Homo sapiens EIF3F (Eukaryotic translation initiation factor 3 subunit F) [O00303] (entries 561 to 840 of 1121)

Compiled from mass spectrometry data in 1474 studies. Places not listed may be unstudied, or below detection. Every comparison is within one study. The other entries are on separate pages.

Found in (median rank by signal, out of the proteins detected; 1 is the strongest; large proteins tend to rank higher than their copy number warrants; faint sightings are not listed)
lens	no. 470 of 880 (2 studies, 320 to 620)
PANC-1 and stellate cell co-culture	no. 740 of 2200 (1 study)
pancreas	no. 950 of 3600 (6 studies, 590 to 1300)
H1975 cells	no. 870 of 3000 (1 study)
trigeminal ganglion	no. 760 of 2300 (1 study)
C1R cells	no. 750 of 2200 (1 study)
KCNR cells	no. 1500 of 8700 (1 study)
MKL-1 cells (Homo sapiens with Merkel cell polyomavirus)	no. 1000 of 3900 (1 study)
umbilical cord blood	no. 750 of 2200 (1 study)
mesangial cells	no. 1300 of 6800 (1 study)
cortical organoids	no. 1100 of 4900 (4 studies, 550 to 1100)
duodenum	no. 590 of 1300 (2 studies, 460 to 720)
colon mucosa	no. 1000 of 3700 (4 studies, 860 to 1500)
NALM-6 cells	no. 1500 of 8100 (1 study)
NCI-H1568 cells	no. 1400 of 7200 (1 study)
SK-OV-3 cells	no. 1000 of 3900 (5 studies, 790 to 1500)
DKFZ-BT66 cells	no. 1200 of 5700 (1 study)
D283 Med cells	no. 1600 of 9600 (1 study)
naive B cells	no. 940 of 3300 (2 studies, 930 to 950)
BT40 cells	no. 1100 of 4600 (1 study)
stem cell-derived cerebral organoids	no. 1200 of 5600 (1 study)
HFE cells	no. 670 of 1700 (1 study)
small airway	no. 850 of 2600 (1 study)
monocytes (Homo sapiens with Zika virus)	no. 880 of 2800 (1 study)
rectal cancer	no. 1000 of 4000 (1 study)
skin	no. 970 of 3400 (11 studies, middle half 910 to 1100)
monocytes	no. 890 of 2900 (4 studies, 690 to 1200)
iris	no. 870 of 2800 (1 study)
pericytes	no. 1300 of 6500 (1 study)
NUGC cells	no. 790 of 2200 (1 study)
aortic smooth muscle cells	no. 1200 of 5300 (1 study)
choroid plexus organoids	no. 1300 of 6300 (1 study)
hCMEC/D3 cells	no. 1200 of 5500 (2 studies, 1100 to 1400)
low-grade serous ovarian cancer cells	no. 980 of 3400 (1 study)
glioblastoma stem cells	no. 920 of 2900 (2 studies, 690 to 1100)
NCI-H292 cells	no. 760 of 2000 (1 study)
head and neck squamous cell carcinoma tumor	no. 1600 of 9200 (1 study)
HPAC cells	no. 840 of 2400 (3 studies, 750 to 1100)
pancreatic ductal adenocarcinoma cells	no. 650 of 1400 (1 study)
CD4+ CAR-T cells	no. 1200 of 5100 (1 study)
soleus muscle	no. 1200 of 4700 (2 studies, 880 to 1500)
iPSC-derived macrophages	no. 1200 of 4500 (4 studies, 700 to 1200)
skull bone marrow	no. 1100 of 4300 (1 study)
Flp-In T-REx 293 cells	no. 1600 of 8300 (1 study)
tonsil	no. 1000 of 3600 (2 studies, 610 to 1400)
epithelium overlying fibroblastic foci	no. 870 of 2500 (1 study)
prostate tumor xenograft	no. 670 of 1500 (1 study)
pericytes (Homo sapiens with Severe acute respiratory syndrome coronavirus 2)	no. 1400 of 6500 (1 study)
thoracic aorta	no. 1400 of 6800 (1 study)
iPSC-derived endothelial cells	no. 1400 of 6700 (1 study)
Ishikawa cells	no. 1300 of 5400 (2 studies, 1200 to 1300)
honeycomb cyst airway	no. 1000 of 3500 (1 study)
H1944 cells	no. 910 of 2700 (1 study)
upper respiratory tract swabs (Homo sapiens with Severe acute respiratory syndrome coronavirus 2)	no. 610 of 1200 (1 study)
MO3.13 cells	no. 760 of 1800 (4 studies, 280 to 1000)
gingival epithelial cells	no. 600 of 1100 (1 study)
neural stem cell spheroids	no. 910 of 2600 (1 study)
SiHa cells	no. 670 of 1400 (1 study)
liver spheroids	no. 1400 of 5900 (1 study)
HFFF-TERT fibroblasts (Homo sapiens with Human betaherpesvirus 5)	no. 1500 of 7000 (2 studies)
RC-K8 cells	no. 1600 of 7800 (1 study)
placenta	no. 720 of 1600 (3 studies, 410 to 890)
SU-DIPGXIII cells	no. 930 of 2600 (1 study)
B cells	no. 980 of 2900 (3 studies, 300 to 3800)
KM12L4a cells	no. 1400 of 5600 (1 study)
CFPAC-1 cells	no. 860 of 2200 (2 studies, 660 to 1100)
primary hepatocytes	no. 1300 of 4900 (3 studies, 430 to 1700)
heart left ventricle	no. 1400 of 5500 (3 studies, 1200 to 1600)
placental villi	no. 1000 of 3200 (1 study)
pancreatic tumor epithelium	no. 1000 of 3200 (1 study)
liver	no. 1300 of 4700 (21 studies, middle half 1100 to 1400)
lung	no. 1100 of 3400 (9 studies, middle half 1000 to 1400)
sperm	no. 1200 of 4000 (7 studies, 790 to 2000)
N/TERT-1 keratinocytes	no. 1600 of 6900 (1 study)
placental villi (Homo sapiens with Zika virus)	no. 1100 of 3200 (1 study)
dermal microvascular endothelial cells	no. 1500 of 6700 (2 studies, 500 to 2600)
hepatic progenitor cells	no. 1100 of 3400 (1 study)
craniopharyngioma	no. 1100 of 3600 (1 study)
PEO1 cells	no. 1500 of 6300 (1 study)
paraganglioma	no. 1100 of 3500 (1 study)
glomeruli	no. 1200 of 4000 (2 studies, 1100 to 1300)
HFE145 cells	no. 920 of 2400 (1 study)
iPSC-derived microglia	no. 1300 of 4800 (4 studies, 920 to 1500)
CuFi-5 cells	no. 1100 of 3700 (1 study)
RERF-LC-KJ cells	no. 1100 of 3300 (1 study)
HCA2 fibroblasts	no. 840 of 2000 (1 study)
pancreatic tumor	no. 1400 of 5100 (4 studies, 1100 to 1400)
skull	no. 1200 of 4200 (2 studies, 890 to 1600)
breast	no. 1200 of 4200 (4 studies, 1200 to 2000)
C-28/I2 cells	no. 1200 of 3800 (1 study)
exocrine pancreas parenchyma	no. 950 of 2500 (1 study)
mitral valve	no. 1000 of 3000 (1 study)
hepatocyte spheroids	no. 1100 of 3200 (3 studies, 960 to 1500)
skeletal muscle organoids	no. 590 of 920 (1 study)
iPSC-derived astrocytes	no. 1600 of 6800 (4 studies, 1000 to 3000)
tumor interstitial fluid	no. 930 of 2200 (1 study)
C3A cells	no. 1100 of 3400 (1 study)
cortical plate	no. 990 of 2600 (1 study)
hepatocytes	no. 1200 of 3500 (7 studies, 940 to 1500)
Capan-2 cells	no. 960 of 2400 (3 studies, 750 to 960)
amniotic fluid cells	no. 1000 of 2700 (1 study)
RH36 cells	no. 1300 of 4300 (1 study)
brain organoids (Homo sapiens with Oropouche virus)	no. 1400 of 5200 (1 study)
maternal-fetal contact region	no. 690 of 1200 (1 study)
AMO-1 cells	no. 1200 of 3900 (2 studies, 700 to 1800)
astrocytes (Homo sapiens with Human immunodeficiency virus 1 with Severe acute respiratory syndrome coronavirus 2)	no. 1500 of 5600 (1 study)
substantia nigra	no. 1400 of 5200 (1 study)
ovarian carcinoma	no. 1300 of 4400 (1 study)
ReN-derived astrocytes	no. 960 of 2300 (1 study)
low-grade serous ovarian carcinoma cell lines	no. 1500 of 5500 (1 study)
thrombus	no. 960 of 2300 (1 study)
1BR3-hTERT cells	no. 1700 of 7400 (1 study)
OE33 cells	no. 1400 of 4600 (2 studies, 480 to 2200)
HCCLM3 cells	no. 1500 of 5800 (1 study)
giant cell tumor of bone cells	no. 1700 of 7000 (1 study)
iPSC-derived skeletal muscle cells	no. 690 of 1200 (1 study)
frontal lobe	no. 1100 of 3000 (1 study)
Huh7 cells (Homo sapiens with Severe acute respiratory syndrome coronavirus 2)	no. 1600 of 5900 (2 studies, 1100 to 2000)
anterior lens capsule	no. 1500 of 5500 (1 study)
embryo	no. 700 of 1200 (1 study)
451Lu cells	no. 1300 of 4000 (1 study)
RMG-1 cells	no. 1000 of 2500 (1 study)
SW480 and SW620 cells	no. 1200 of 3700 (1 study)
hepatocyte-like cells	no. 1200 of 3300 (1 study)
LX-2 cells	no. 1700 of 7300 (2 studies, 1200 to 2300)
astrocytes (Homo sapiens with Severe acute respiratory syndrome coronavirus 2)	no. 1500 of 5600 (1 study)
intestinal organoids	no. 710 of 1200 (2 studies, 340 to 1100)
valve interstitial cells	no. 1800 of 7600 (1 study)
bronchoalveolar lavage fluid	no. 1400 of 4600 (1 study)
gingiva	no. 780 of 1400 (1 study)
glioblastoma tumor	no. 1200 of 3100 (1 study)
differentiated neurons	no. 1200 of 3200 (1 study)
ABC-1 cells	no. 1200 of 3300 (1 study)
melanoma tumor	no. 1100 of 2700 (1 study)
HCC38 cells	no. 650 of 960 (1 study)
adrenal gland	no. 1700 of 6300 (3 studies, 870 to 1900)
carotid atherosclerotic plaque	no. 1400 of 4400 (1 study)
nasal epithelium ALI culture (Homo sapiens with Severe acute respiratory syndrome coronavirus 2)	no. 1400 of 4300 (1 study)
left ventricle	no. 1500 of 5000 (5 studies, 1100 to 1600)
mature scar	no. 810 of 1400 (1 study)
amnion	no. 990 of 2100 (1 study)
monocyte-derived dendritic cells	no. 990 of 2100 (1 study)
iPSC-derived neuronal cells	no. 1900 of 7600 (1 study)
gastric tumor tissue	no. 840 of 1500 (1 study)
tear fluid	no. 1100 of 2700 (4 studies, 1100 to 1600)
urinary bladder	no. 1500 of 4600 (1 study)
lung alveoli	no. 910 of 1700 (1 study)
nasal epithelium ALI culture	no. 1400 of 4300 (1 study)
LNCaP AI cells	no. 1800 of 6700 (1 study)
WI-38 cells	no. 1100 of 2500 (1 study)
CHP-212 cells	no. 980 of 1900 (1 study)
tumor-associated macrophages	no. 1500 of 4700 (2 studies, 850 to 2200)
GSC456 glioblastoma stem cells	no. 1900 of 7000 (1 study)
liver microtissues	no. 810 of 1300 (1 study)
MD55A3 cells	no. 2000 of 7700 (1 study)
menstrual blood-derived mesenchymal stem cells	no. 810 of 1300 (1 study)
skeletal muscle fibers	no. 1100 of 2200 (5 studies, 870 to 1100)
visceral adipose tissue	no. 1100 of 2400 (2 studies, 980 to 1200)
oral squamous cell carcinoma tissue	no. 940 of 1700 (1 study)
macrophages	no. 1400 of 3600 (2 studies, 930 to 1800)
ERα-CALUX cells	no. 1600 of 4700 (1 study)
kidney	no. 1400 of 3600 (6 studies, 960 to 2200)
fibroblastic foci	no. 1000 of 2000 (2 studies, 810 to 1200)
skin mast cells	no. 1200 of 2900 (1 study)
LGG275 astrocytoma cells	no. 1700 of 5300 (1 study)
aortic valve	no. 1400 of 3800 (1 study)
alveolar type 2 epithelial cells	no. 1200 of 2600 (1 study)
osteosarcoma cells	no. 1900 of 7100 (1 study)
ascending colon	no. 1100 of 2300 (1 study)
HFF cells infected with parasites (Toxoplasma gondii with Homo sapiens)	no. 1500 of 4000 (1 study)
myocardium	no. 1200 of 2800 (1 study)
middle temporal gyrus	no. 1300 of 3200 (1 study)
sensorimotor cortex	no. 1300 of 3200 (1 study)
HK-2 cells (Homo sapiens with Severe acute respiratory syndrome coronavirus 2)	no. 1600 of 4300 (1 study)
embryoid bodies	no. 2000 of 7200 (1 study)
adipose tissue mast cells	no. 1300 of 3000 (1 study)
1411H cells	no. 1100 of 2100 (1 study)
SiHa cells (Homo sapiens with Human papillomavirus type 16)	no. 1500 of 3900 (1 study)
thyroid	no. 1100 of 1900 (2 studies, 870 to 1200)
brain	no. 1700 of 5100 (3 studies, 1400 to 1900)
cartilage chondrocytes	no. 1300 of 3100 (1 study)
gastric tumor tissue immune cells	no. 980 of 1600 (1 study)
interventricular septum	no. 1800 of 5400 (1 study)
HBLAK cells	no. 1200 of 2400 (1 study)
skeletal muscle	no. 1200 of 2400 (10 studies, middle half 910 to 1400)
lymph node	no. 1100 of 2000 (1 study)
cardiac fibroblasts	no. 1400 of 3200 (2 studies, 980 to 1800)
kidney tubules	no. 1700 of 5000 (1 study)
SK-N-SH cells (Homo sapiens with Severe acute respiratory syndrome coronavirus 2)	no. 1700 of 4600 (1 study)
alveoli	no. 930 of 1400 (1 study)
temporal cortex	no. 1700 of 4800 (2 studies, 1600 to 1900)
distal colon	no. 1000 of 1600 (1 study)
MKN45 cells	no. 1300 of 2400 (1 study)
right atrial appendage	no. 1600 of 3900 (1 study)
neutrophils	no. 1400 of 3000 (4 studies, 1300 to 1500)
temporal artery	no. 1700 of 4200 (1 study)
left atrium	no. 1900 of 5300 (1 study)
blood neutrophils	no. 1600 of 4000 (7 studies, 1400 to 3000)
RD cells (Homo sapiens with Enterovirus A71)	no. 1300 of 2600 (1 study)
tumor	no. 2100 of 6200 (1 study)
heart	no. 1600 of 3500 (4 studies, 440 to 2700)
white matter	no. 1900 of 5200 (2 studies, 1300 to 2500)
cerebral cortex	no. 2000 of 5500 (4 studies, 1700 to 2500)
femoral artery	no. 1600 of 3600 (1 study)
OCI cells	no. 1400 of 2900 (1 study)
proximal colon	no. 1000 of 1600 (1 study)
kidney cortex	no. 1500 of 3100 (3 studies, 520 to 1800)
ovarian clear cell carcinoma cells	no. 2100 of 6100 (1 study)
skin-derived mast cells	no. 1700 of 4100 (1 study)
anus	no. 1400 of 2600 (1 study)
cerebellum	no. 1700 of 3800 (3 studies, 1600 to 2200)
premotor cortex	no. 1600 of 3700 (1 study)
pancreatic stroma	no. 1200 of 2000 (1 study)
glomerulus	no. 1200 of 1800 (3 studies, 950 to 1200)
right atrium	no. 2000 of 5200 (2 studies, 1800 to 2200)
iPSC-derived neural cells	no. 2500 of 8300 (1 study)
pancreatic tumor stroma	no. 1200 of 1900 (1 study)
AC16 cells (Homo sapiens with Severe acute respiratory syndrome coronavirus 2)	no. 1800 of 4400 (1 study)
prostate	no. 1400 of 2500 (3 studies, 1200 to 1400)
infrarenal aorta	no. 1300 of 2300 (1 study)
ocular surface	no. 1100 of 1600 (1 study)
left ventricle myocardium	no. 1500 of 2700 (2 studies, 1200 to 1700)
iPSC-derived retinal pigment epithelium	no. 2500 of 7600 (1 study)
spleen	no. 1600 of 3200 (1 study)
MCF7-TR cells	no. 1600 of 3100 (1 study)
KMS-34 cells	no. 1900 of 4700 (1 study)
NUGC-4 cells	no. 1400 of 2300 (1 study)
sputum	no. 1300 of 2200 (2 studies, 990 to 1700)
pancreatic neuroendocrine neoplasm	no. 2400 of 7000 (1 study)
midbrain organoids	no. 1900 of 4400 (2 studies, 900 to 3000)
Tig120 fibroblasts	no. 1700 of 3500 (1 study)
retinal pigment epithelium	no. 2500 of 7100 (1 study)
high-grade glioma	no. 1700 of 3500 (2 studies, 1300 to 2100)
colon submucosa/wall	no. 1600 of 3000 (1 study)
synovial membrane	no. 2500 of 7000 (1 study)
air-liquid interface bronchial epithelial cultures (Homo sapiens with Rhinovirus C)	no. 1300 of 1900 (1 study)
sonicate fluid	no. 1600 of 2700 (1 study)
meninges	no. 1700 of 3100 (1 study)
K029A cells	no. 2500 of 6600 (1 study)
frontal cortex	no. 1900 of 3900 (4 studies, 1200 to 2300)
osteoblasts	no. 2600 of 7100 (1 study)
occipital cortex	no. 1900 of 3800 (1 study)
occipital artery	no. 2000 of 4200 (1 study)
prefrontal cortex	no. 2900 of 8500 (1 study)
oral squamous cell carcinoma	no. 2100 of 4600 (1 study)
platelets	no. 1900 of 3500 (4 studies, 960 to 2400)
iPSC-derived cardioids	no. 2100 of 4600 (1 study)
pancreatic cancer cells	no. 2600 of 6300 (3 studies, 470 to 2700)
proximal tubular epithelial cells	no. 2600 of 6400 (1 study)
brainstem	no. 2100 of 4000 (1 study)
NLF cells	no. 2000 of 3600 (1 study)
olfactory bulb	no. 1800 of 3000 (2 studies, 1500 to 2200)
3D bone model	no. 1900 of 3300 (1 study)
adrenal medulla	no. 1700 of 2400 (1 study)
metastatic pancreatic ductal adenocarcinoma tumor	no. 2900 of 7000 (1 study)
motor cortex	no. 1900 of 3000 (1 study)
blood	no. 2100 of 3400 (1 study)
muscle-tendon tissue	no. 1900 of 3000 (1 study)
ileum	no. 2100 of 3500 (1 study)
bone marrow plasma cells	no. 2500 of 4900 (2 studies, 2300 to 2800)
olfactory mucosa	no. 2100 of 3300 (1 study)
endometrium	no. 2300 of 4000 (1 study)
prostate tumor orthograft (Homo sapiens with Mus musculus)	no. 2000 of 3000 (1 study)
CHME3 cells	no. 2400 of 3800 (1 study)
temporal lobe	no. 2400 of 3800 (1 study)
CA1 region of hippocampus	no. 2900 of 5300 (1 study)
entorhinal cortex	no. 2800 of 4800 (1 study)
mammary epithelial and breast cancer cell lines	no. 2600 of 4300 (1 study)
hippocampus	no. 2700 of 4200 (3 studies, 2100 to 2700)
parietal cortex	no. 2500 of 3700 (1 study)
NBL-S cells	no. 2600 of 3900 (1 study)
intermediate monocytes	no. 2800 of 4100 (1 study)
perirhinal cortex	no. 3300 of 4900 (1 study)

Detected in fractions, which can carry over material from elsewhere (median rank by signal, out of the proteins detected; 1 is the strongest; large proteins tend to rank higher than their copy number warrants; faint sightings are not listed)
IMR-90 cells, soluble fraction	no. 110 of 7100 (1 study)
IMR-90 cells, insoluble fraction	no. 170 of 7300 (1 study)
melanoma cells, 40S ribosomal subunits	no. 49 of 460 (1 study)
HEK293F cells, sucrose cushion pellet	no. 140 of 2000 (1 study)
rhabdomyosarcoma cells, membranes	no. 200 of 4500 (1 study)
HEK293F cells, cytoplasm	no. 310 of 5700 (1 study)
HEK293 cells, nucleoplasm	no. 280 of 4000 (1 study)